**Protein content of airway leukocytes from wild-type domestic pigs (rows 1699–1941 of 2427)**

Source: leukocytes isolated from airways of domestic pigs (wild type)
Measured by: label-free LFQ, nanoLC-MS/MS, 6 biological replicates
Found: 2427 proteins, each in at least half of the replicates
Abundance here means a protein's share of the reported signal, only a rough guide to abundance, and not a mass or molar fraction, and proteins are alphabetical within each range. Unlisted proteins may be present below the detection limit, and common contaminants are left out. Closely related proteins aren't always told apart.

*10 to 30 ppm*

| gene | protein name |
| --- | --- |
| AAMDC | mth938 domain-containing protein |
| ABCF1 | ATP-binding cassette sub-family F member 1 |
| ABR | active breakpoint cluster region-related protein isoform X5 |
| ABRAXAS2 | BRISC complex subunit Abro1 |
| ACAA1 | 3-ketoacyl-CoA thiolase, peroxisomal isoform X1 |
| ACADSB | short/branched chain specific acyl-CoA dehydrogenase, mitochondrial |
| ACSS1 | acetyl-coenzyme A synthetase 2-like, mitochondrial isoform X2 |
| ACSS3 | acyl-CoA synthetase short-chain family member 3, mitochondrial isoform X1 |
| AMDHD2 | N-acetylglucosamine-6-phosphate deacetylase isoform X3 |
| ANKRD44 | serine/threonine-protein phosphatase 6 regulatory ankyrin repeat subunit B isoform X8 |
| AP1G1 | AP-1 complex subunit gamma-1 isoform X2 |
| AP1M1 | AP-1 complex subunit mu-1 |
| ARF6 | ADP-ribosylation factor 6 |
| ARFGAP2 | ADP-ribosylation factor GTPase-activating protein 2 |
| ARGLU1 | arginine and glutamate-rich protein 1 |
| ARHGAP30 | rho GTPase-activating protein 30 isoform X3 |
| ARHGAP9 | rho GTPase-activating protein 9 isoform X4 |
| ARID1A | AT-rich interactive domain-containing protein 1A isoform X2 |
| ARPC1A | actin-related protein 2/3 complex subunit 1A isoform X1 |
| ASNS | asparagine synthetase [glutamine-hydrolyzing] |
| ATE1 | arginyl-tRNA--protein transferase 1 isoform X13 |
| ATP6V1F | V-type proton ATPase subunit F |
| ATXN2L | ataxin-2-like protein isoform X10 |
| BABAM2 | BRCA1-A complex subunit BRE isoform X2 |
| BAX | apoptosis regulator BAX isoform X1 |
| BRCC3 | lys-63-specific deubiquitinase BRCC36 isoform X3 |
| BRK1 | protein BRICK1 |
| BSG | basigin precursor |
| C2H11orf58 | small acidic protein |
| CAGE1 | cancer-associated gene 1 protein isoform X12 |
| CARD9 | caspase recruitment domain-containing protein 9 isoform X6 |
| CARS1 | cysteine--tRNA ligase, cytoplasmic isoform X1 |
| CASK | peripheral plasma membrane protein CASK |
| CASP7 | caspase-7 isoform X3 |
| CAVIN3 | protein kinase C delta-binding protein |
| CBFB | core-binding factor subunit beta isoform X6 |
| CCDC168 | coiled-coil domain-containing protein 168 |
| CD2BP2 | CD2 antigen cytoplasmic tail-binding protein 2 |
| CD48 | CD48 antigen precursor |
| CD59 | CD59 glycoprotein |
| CD9 | CD9 antigen |
| CEBPB | CCAAT/enhancer-binding protein beta |
| CEP192 | centrosomal protein of 192 kDa |
| CGGBP1 | CGG triplet repeat-binding protein 1 |
| CHERP | calcium homeostasis endoplasmic reticulum protein isoform X2 |
| CHMP1B | charged multivesicular body protein 1b |
| CHMP3 | charged multivesicular body protein 3 isoform X1 |
| CHORDC1 | Cysteine and histidine-rich domain-containing protein 1 |
| CIAO1 | probable cytosolic iron-sulfur protein assembly protein CIAO1 isoform X2 |
| CLIP1 | CAP-Gly domain-containing linker protein 1 isoform X1 |
| COL1A2 | collagen alpha-2(I) chain precursor |
| COL3A1 | collagen alpha-1(III) chain precursor |
| COL4A1 | collagen alpha-1(IV) chain |
| COLGALT1 | procollagen galactosyltransferase 1 |
| COX7A2L | cytochrome c oxidase subunit 7A-related protein, mitochondrial isoform X4 |
| CPT2 | carnitine O-palmitoyltransferase 2, mitochondrial precursor |
| CYBA | cytochrome b-245 light chain isoform X1 |
| DAD1 | Dolichyl-diphosphooligosaccharide--protein glycosyltransferase subunit DAD1 |
| DDAH1 | N(G),N(G)-dimethylarginine dimethylaminohydrolase 1 isoform X1 |
| DIABLO | diablo homolog, mitochondrial |
| DNAJC3 | dnaJ homolog subfamily C member 3 precursor |
| DOCK8 | dedicator of cytokinesis protein 8 |
| DPP7 | dipeptidyl peptidase 2 isoform X1 |
| DUSP3 | dual specificity protein phosphatase 3 |
| ECI1 | enoyl-CoA delta isomerase 1, mitochondrial |
| ECPAS | proteasome-associated protein ECM29 homolog isoform X2 |
| ENG | Endoglin |
| ENOPH1 | enolase-phosphatase E1 |
| ENY2 | transcription and mRNA export factor ENY2 isoform 1 |
| EPHX1 | Epoxide hydrolase 1 |
| EPN1 | epsin-1 isoform X3 |
| ERGIC1 | endoplasmic reticulum-Golgi intermediate compartment protein 1 isoform X2 |
| ERLIN1 | erlin-1 |
| ESYT2 | extended synaptotagmin-2 isoform X3 |
| FIP1L1 | pre-mRNA 3-end-processing factor FIP1 isoform X33 |
| FKBP7 | peptidyl-prolyl cis-trans isomerase FKBP7 isoform X2 |
| FNBP1 | formin-binding protein 1 |
| FOLH1 | Glutamate carboxypeptidase 2 |
| FTH1 | ferritin heavy chain isoform X1 |
| FUCA1 | tissue alpha-L-fucosidase precursor |
| GALK2 | N-acetylgalactosamine kinase isoform X1 |
| GALNS | N-acetylgalactosamine-6-sulfatase |
| GAPVD1 | GTPase-activating protein and VPS9 domain-containing protein 1 isoform X14 |
| GFPT2 | glutamine--fructose-6-phosphate aminotransferase [isomerizing] 2 |
| GGCT | gamma-glutamylcyclotransferase isoform X1 |
| GIT2 | ARF GTPase-activating protein GIT2 isoform X1 |
| GLS | glutaminase kidney isoform, mitochondrial isoform X3 |
| GMPPA | mannose-1-phosphate guanyltransferase alpha |
| GPS1 | COP9 signalosome complex subunit 1 isoform X1 |
| GPX4 | Phospholipid hydroperoxide glutathione peroxidase |
| GRK2 | beta-adrenergic receptor kinase 1 isoform X4 |
| GSDMD | gasdermin-D |
| GUK1 | guanylate kinase isoform X3 |
| H6PD | GDH/6PGL endoplasmic bifunctional protein isoform X3 |
| HAT1 | histone acetyltransferase type B catalytic subunit |
| HGS | hepatocyte growth factor-regulated tyrosine kinase substrate isoform X4 |
| HMGB3 | high mobility group protein B3 isoform X2 |
| HOOK3 | protein Hook homolog 3 isoform X2 |
| HYI | putative hydroxypyruvate isomerase isoform X5 |
| IDH3B | isocitrate dehydrogenase |
| IKBKB | inhibitor of nuclear factor kappa-B kinase subunit beta isoform X2 |
| IL1B | Interleukin-1 beta |
| ILVBL | acetolactate synthase-like protein isoform X2 |
| ISOC2 | isochorismatase domain-containing protein 2 isoform X1 |
| JUNB | transcription factor jun-B |
| KIF5C | kinesin heavy chain |
| KPNA3 | importin subunit alpha-4 |
| LIMA1 | LIM domain and actin-binding protein 1 |
| LIMCH1 | LIM and calponin homology domains-containing protein 1 |
| LIMD1 | LIM domain-containing protein 1 |
| LIMD2 | LIM domain-containing protein 2 isoform X2 |
| LOC100522887 | caspase-13 |
| LOC100625049 | isopentenyl-diphosphate Delta-isomerase 1 isoform X2 |
| LOC100626015 | nodal modulator 1 |
| LOC100739080 | mast cell protease 3 |
| LOC102160833 | protein RoBo-1 |
| LOC110257335 | Golgi phosphoprotein 3 |
| LSM14A | protein LSM14 homolog A |
| LUC7L | putative RNA-binding protein Luc7-like 1 isoform X1 |
| LZTFL1 | leucine zipper transcription factor-like protein 1 isoform X2 |
| MACF1 | microtubule-actin cross-linking factor 1 |
| MAPKAPK2 | MAP kinase-activated protein kinase 2 |
| MCU | calcium uniporter protein, mitochondrial isoform X1 |
| MFAP1 | microfibrillar-associated protein 1 |
| MGAM | maltase-glucoamylase, intestinal |
| MOGS | mannosyl-oligosaccharide glucosidase |
| MSH2 | DNA mismatch repair protein Msh2 |
| MT-ATP8 | ATP synthase F(0) complex subunit 8 |
| MYCBP | C-Myc-binding protein |
| MYG1 | UPF0160 protein MYG1, mitochondrial |
| NAE1 | NEDD8-activating enzyme E1 regulatory subunit |
| NAMPT | Nicotinamide phosphoribosyltransferase |
| NCEH1 | neutral cholesterol ester hydrolase 1 |
| NCKAP1 | nck-associated protein 1 isoform X3 |
| NCKAP1L | nck-associated protein 1-like |
| NCOA5 | nuclear receptor coactivator 5 isoform X2 |
| NCSTN | nicastrin isoform X2 |
| NDUFA13 | NADH dehydrogenase [ubiquinone] 1 alpha subcomplex subunit 13 |
| NDUFA5 | NADH dehydrogenase [ubiquinone] 1 alpha subcomplex subunit 5 isoform X1 |
| NDUFS3 | NADH dehydrogenase [ubiquinone] iron-sulfur protein 3, mitochondrial |
| NDUFS8 | NADH dehydrogenase [ubiquinone] iron-sulfur protein 8, mitochondrial isoform X2 |
| NEK9 | serine/threonine-protein kinase Nek9 |
| NHERF2 | Na(+)/H(+) exchange regulatory cofactor NHE-RF2 |
| NHP2 | H/ACA ribonucleoprotein complex subunit 2 |
| NMT1 | glycylpeptide N-tetradecanoyltransferase 1 |
| NOSIP | nitric oxide synthase-interacting protein |
| NPM3 | nucleoplasmin-3 |
| NR3C1 | glucocorticoid receptor isoform X8 |
| NRBP1 | nuclear receptor-binding protein |
| NUDT3 | diphosphoinositol polyphosphate phosphohydrolase 1 |
| NUP133 | nuclear pore complex protein Nup133 isoform X1 |
| NUP214 | nuclear pore complex protein Nup214 isoform X2 |
| OSBPL8 | oxysterol-binding protein-related protein 8 isoform X5 |
| OSGEP | probable tRNA N6-adenosine threonylcarbamoyltransferase isoform X1 |
| PALLD | palladin isoform X5 |
| PBX1 | pre-B-cell leukemia transcription factor 1 isoform X3 |
| PDLIM2 | PDZ and LIM domain protein 2 |
| PEX19 | peroxisomal biogenesis factor 19 isoform X1 |
| PHF5A | PHD finger-like domain-containing protein 5A isoform X1 |
| PIP4K2A | Phosphatidylinositol 5-phosphate 4-kinase type-2 alpha |
| PITHD1 | PITH domain-containing protein 1 |
| PLAA | phospholipase A-2-activating protein isoform X2 |
| PLBD2 | putative phospholipase B-like 2 isoform X1 |
| PLCD1 | 1-phosphatidylinositol 4,5-bisphosphate phosphodiesterase delta-1 |
| PLCG2 | 1-phosphatidylinositol 4,5-bisphosphate phosphodiesterase gamma-2 isoform X2 |
| PLRG1 | pleiotropic regulator 1 |
| PML | protein PML |
| POLR2A | DNA-directed RNA polymerase II subunit RPB1 |
| POLR2E | DNA-directed RNA polymerases I, II, and III subunit RPABC1 |
| POLR2H | DNA-directed RNA polymerases I, II, and III subunit RPABC3 |
| PPBP | Platelet basic protein |
| PPFIBP1 | liprin-beta-1 isoform X3 |
| PPP1R18 | Phostensin |
| PPP1R8 | nuclear inhibitor of protein phosphatase 1 |
| PPP2R5D | serine/threonine-protein phosphatase 2A 56 kDa regulatory subunit delta isoform |
| PPP3R1 | calcineurin subunit B type 1 |
| PPP6R1 | serine/threonine-protein phosphatase 6 regulatory subunit 1 |
| PRAF2 | PRA1 family protein 2 |
| PROCR | endothelial protein C receptor isoform X1 |
| PRRC2C | protein PRRC2C isoform X1 |
| PTK7 | inactive tyrosine-protein kinase 7 |
| PTPN1 | tyrosine-protein phosphatase non-receptor type 1 |
| PTPN12 | tyrosine-protein phosphatase non-receptor type 12 isoform X3 |
| PTS | 6-pyruvoyl tetrahydrobiopterin synthase isoform X2 |
| PURA | transcriptional activator protein Pur-alpha |
| PURB | transcriptional activator protein Pur-beta |
| RAB11FIP5 | rab11 family-interacting protein 5 isoform X3 |
| RAB35 | ras-related protein Rab-35 |
| RAI14 | ankycorbin |
| RALA | ras-related protein Ral-A isoform X1 |
| RBM17 | splicing factor 45 |
| RBP1 | retinol-binding protein 1 |
| RCC1 | regulator of chromosome condensation isoform X5 |
| RGS10 | regulator of G-protein signaling 10 isoform X1 |
| RHEB | GTP-binding protein Rheb |
| ROCK1 | rho-associated protein kinase 1 |
| RPA2 | replication protein A 32 kDa subunit |
| RPS6KA5 | ribosomal protein S6 kinase alpha-5 isoform X2 |
| SART1 | U4/U6.U5 tri-snRNP-associated protein 1 isoform X2 |
| SEC61B | protein transport protein Sec61 subunit beta |
| SERPINA1 | Alpha-1-antitrypsin |
| SLA-DRB1 | MHC class II histocompatibility antigen SLA-DRB1 precursor |
| SLC25A4 | ADP/ATP translocase 1 |
| SLC3A2 | 4F2 cell-surface antigen heavy chain |
| SLC44A2 | Choline transporter-like protein 2 |
| SMNDC1 | survival of motor neuron-related-splicing factor 30 |
| SNRPB2 | U2 small nuclear ribonucleoprotein B isoform X1 |
| SNW1 | SNW domain-containing protein 1 |
| SQSTM1 | sequestosome-1 isoform X1 |
| SRP68 | signal recognition particle subunit SRP68 |
| SRPRB | signal recognition particle receptor subunit beta |
| STAT6 | signal transducer and activator of transcription 6 isoform X2 |
| STX4 | syntaxin-4 |
| STXBP3 | syntaxin-binding protein 3 |
| SYAP1 | synapse-associated protein 1 isoform 1 |
| SYNM | synemin |
| TAPBP | tapasin |
| TBCB | tubulin-folding cofactor B |
| TES | Testin |
| TF | serotransferrin precursor |
| TM9SF2 | transmembrane 9 superfamily member 2 |
| TMED4 | transmembrane emp24 domain-containing protein 4 isoform X2 |
| TRAP1 | heat shock protein 75 kDa, mitochondrial |
| TRIR | uncharacterized protein C19orf43 homolog isoform X1 |
| TSNAX | translin-associated protein X |
| TTC38 | tetratricopeptide repeat protein 38 isoform X3 |
| TWF1 | twinfilin-1 |
| TXLNA | alpha-taxilin |
| UBA3 | NEDD8-activating enzyme E1 catalytic subunit isoform X5 |
| UBA5 | ubiquitin-like modifier-activating enzyme 5 |
| UCHL5 | Ubiquitin carboxyl-terminal hydrolase isozyme L5 |
| UFC1 | ubiquitin-fold modifier-conjugating enzyme 1 |
| UROD | uroporphyrinogen decarboxylase |
| VAV1 | proto-oncogene vav |
| VPS25 | vacuolar protein-sorting-associated protein 25 |
| VPS26B | vacuolar protein sorting-associated protein 26B |
| VPS28 | vacuolar protein sorting-associated protein 28 homolog |
| VPS52 | vacuolar protein sorting-associated protein 52 homolog isoform X3 |
| WBP2 | WW domain-binding protein 2 |
| WDR77 | methylosome protein 50 isoform X2 |
| XPO7 | exportin-7 isoform X3 |
| XRN2 | 5-3 exoribonuclease 2 |
| YAP1 | transcriptional coactivator YAP1 |